## Trypanosoma cruzi MEX67-like NTF2-like domain-containing protein (Tc00.1047053506127.50) [Q4DP94]

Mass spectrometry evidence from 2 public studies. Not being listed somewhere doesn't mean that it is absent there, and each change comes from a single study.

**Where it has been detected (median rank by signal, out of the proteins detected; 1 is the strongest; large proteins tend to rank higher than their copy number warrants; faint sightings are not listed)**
* epimastigotes: rank 930 of 7500 (1 study)
* amastigotes: rank 810 of 4700 (1 study)
* trypomastigotes: rank 1100 of 3400 (1 study)
* cultured cells: rank 1100 of 1900 (1 study)